# Toxoplasma gondii TGGT1_290300 Phosphatidylethanolamine-binding protein

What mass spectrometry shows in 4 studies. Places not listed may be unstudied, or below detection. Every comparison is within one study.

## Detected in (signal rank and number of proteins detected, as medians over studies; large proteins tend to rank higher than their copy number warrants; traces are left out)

cultured cells | rank 1500 of 2600 (1 study)
tachyzoites | rank 2100 of 4800 (2 studies, 2000 to 2200)

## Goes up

Toxoplasma gondii tachyzoites (RH dKU80 background) complemented with TgPRO, grown in human fibroblasts and isolated; 1% oxygen vs 21% oxygen, in parasites with wild-type TgPRO: 1.3-fold (n=3)